**Homo sapiens Bile acid receptor (NR1H4) [Q96RI1]**

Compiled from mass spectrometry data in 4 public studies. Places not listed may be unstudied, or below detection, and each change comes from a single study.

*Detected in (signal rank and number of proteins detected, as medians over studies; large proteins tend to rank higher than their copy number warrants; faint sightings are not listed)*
- Huh7 cells; no. 4900 of 7400 (1 study)

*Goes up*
- gefitinib-resistant HCC827/GR vs parental HCC827 [human HCC827 lung adenocarcinoma cells]: quantified only in GR resistant (n=3)

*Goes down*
- ancestral SARS-CoV-2 (7 days) vs UV-inactivated ancestral virus [human Calu-3 lung adenocarcinoma cells]: 1.3x (n=3)
- IFN-γ (48 h) vs no IFN-γ, both with negative control siRNA [human NCI-H1944 lung adenocarcinoma cells]: 1.7x (n=3)